## Metabolites in mouse placenta after vehicle gavage during pregnancy (negative-ion LC-MS)

Pregnant mice received corn oil, the vehicle used for the plasticizer di(2-ethylhexyl) phthalate (DEHP), by daily oral gavage from gestation day 0.5 to 13.5. Placentas were collected after the last dose and snap-frozen for untargeted metabolomics. This page covers these vehicle-control placentas, measured in negative ion mode, which favours acidic metabolites such as free fatty acids and organic acids.

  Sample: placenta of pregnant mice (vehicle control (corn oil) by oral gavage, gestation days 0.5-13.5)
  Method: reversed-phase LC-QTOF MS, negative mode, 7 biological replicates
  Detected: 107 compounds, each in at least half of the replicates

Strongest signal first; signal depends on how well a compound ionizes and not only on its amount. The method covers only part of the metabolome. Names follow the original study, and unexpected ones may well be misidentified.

| Metabolite | Seen in |
| --- | --- |
| Arachidonic acid | 7/7 |
| Docosahexaenoic acid | 7/7 |
| Stearic acid | 7/7 |
| Inosine | 7/7 |
| Oleic acid | 7/7 |
| Palmitic acid | 7/7 |
| Pantothenic acid | 7/7 |
| LPE 18:0 | 7/7 |
| Xanthine | 7/7 |
| Linoleic acid | 7/7 |
| Hypoxanthine | 7/7 |
| Phenylalanine | 7/7 |
| Tryptophan | 7/7 |
| Succinic acid | 7/7 |
| Isoleucine | 7/7 |
| Palmitoleic acid | 7/7 |
| Uric acid | 7/7 |
| Guanosine | 7/7 |
| Uridine | 7/7 |
| Tyrosine | 7/7 |
| FA 20:1 | 7/7 |
| Pyroglutamic acid | 6/7 |
| Nervonic acid | 7/7 |
| N-Acetylmethionine | 7/7 |
| Malic acid | 7/7 |
| UDP-N-acetylglucosamine | 5/7 |
| Uracil | 5/7 |
| N-Acetylalanine | 7/7 |
| Xanthosine | 7/7 |
| Myristic acid | 7/7 |
| Glutamic acid | 6/7 |
| Hyodeoxycholic acid | 7/7 |
| Glucose 6-phosphate | 7/7 |
| Glutathione disulfide | 7/7 |
| Heptadecanoic acid | 7/7 |
| 5-Hydroxyindoleacetic acid | 7/7 |
| UDP-glucose | 7/7 |
| Fumaric acid | 7/7 |
| Taurine | 7/7 |
| 3-(4-Hydroxyphenyl)lactic acid | 7/7 |
| UMP | 7/7 |
| 2-Hydroxy-3-methylbutyric acid | 7/7 |
| Maleic acid | 7/7 |
| Deoxyuridine | 6/7 |
| Arachidic acid | 7/7 |
| Erucic acid | 7/7 |
| Azelaic acid | 6/7 |
| Thymidine | 7/7 |
| Isocitric acid | 7/7 |
| 3-Hydroxy-3-methylglutaric acid | 7/7 |
| dUMP | 7/7 |
| Kynurenine | 7/7 |
| Hippuric acid | 7/7 |
| Behenic acid | 7/7 |
| PE 16:0_16:0 | 7/7 |
| Cholic acid | 7/7 |
| Glutaric acid | 7/7 |
| IMP | 7/7 |
| Cholesterol sulfate | 6/7 |
| Myristoleic acid | 7/7 |
| Lignoceric acid | 6/7 |
| N-Acetylneuraminic acid | 6/7 |
| Deoxyinosine | 7/7 |
| 4-Methyl-2-oxopentanoic acid | 7/7 |
| Biliverdin | 6/7 |
| Lauric acid | 7/7 |
| Phytanic acid | 7/7 |
| Valine | 7/7 |
| S-Adenosylhomocysteine | 7/7 |
| N-Acetylleucine | 7/7 |
| Deoxycholic acid | 5/7 |
| Methylmalonic acid | 4/7 |
| Thymine | 7/7 |
| Homoserine | 6/7 |
| GMP | 6/7 |
| Aspartic acid | 5/7 |
| Protoporphyrin IX | 7/7 |
| Riboflavin | 7/7 |
| Malonic acid | 6/7 |
| Suberic acid | 7/7 |
| Allantoin | 7/7 |
| 3-Methyl-2-oxopentanoic acid | 6/7 |
| 2-Hydroxybutyric acid | 4/7 |
| N-Acetyltryptophan | 7/7 |
| N-Acetylphenylalanine | 7/7 |
| Biotin | 5/7 |
| 4-Coumaric acid | 5/7 |
| Orotic acid | 6/7 |
| Adipic acid | 6/7 |
| 2-Hydroxy-4-(methylthio)butyric acid | 5/7 |
| Histidine | 5/7 |
| Tridecanoic acid | 7/7 |
| O-Succinylhomoserine | 4/7 |
| Benzoic acid | 5/7 |
| Cystine | 7/7 |
| Kynurenic acid | 7/7 |
| 4-Pyridoxic acid | 4/7 |
| 5-Methyltetrahydrofolic acid | 5/7 |
| Tricosanoic acid | 7/7 |
| Decanoic acid | 4/7 |
| Guanine | 4/7 |
| Serine | 4/7 |
| Glycocholic acid | 6/7 |
| Lysine | 5/7 |
| NAD+ | 4/7 |
| ADP-ribose | 4/7 |
| IDP | 4/7 |

Long-chain free fatty acids lead the list, with arachidonic acid and docosahexaenoic acid highest, consistent with the placenta's role in supplying polyunsaturated fatty acids to the fetus. Purine breakdown products (inosine, xanthine, hypoxanthine, uric acid) also rank high and may partly reflect ATP degradation between dissection and freezing. The placenta contains maternal blood, so some circulating metabolites such as bile acids may come from it.